== gpmA1 (2,3-bisphosphoglycerate-dependent phosphoglycerate mutase 1), Arabidopsis thaliana [Q9LM13] ==

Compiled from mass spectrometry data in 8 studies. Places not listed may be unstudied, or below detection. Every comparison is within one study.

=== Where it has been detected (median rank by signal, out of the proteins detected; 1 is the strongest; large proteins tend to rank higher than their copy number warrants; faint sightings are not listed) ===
seed | #2600 of 7800 (1 study)
root | #3700 of 6600 (3 studies, 3000 to 4800)
cell suspension culture | #3200 of 4800 (1 study)
whole plant | #6200 of 10000 (1 study)

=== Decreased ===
seeds of Arabidopsis thaliana accession Cvi-0 | imbibed (48 h) vs after-ripened seeds, monosomal fraction | 3.5-fold (n=3)
Arabidopsis thaliana Col-0 plants | nitrogen starvation vs control with nitrogen | quantified only in control (n=4)
Arabidopsis thaliana plants | nitrogen starvation vs control with nitrogen, in atg5 knockout | 2.6-fold (n=4)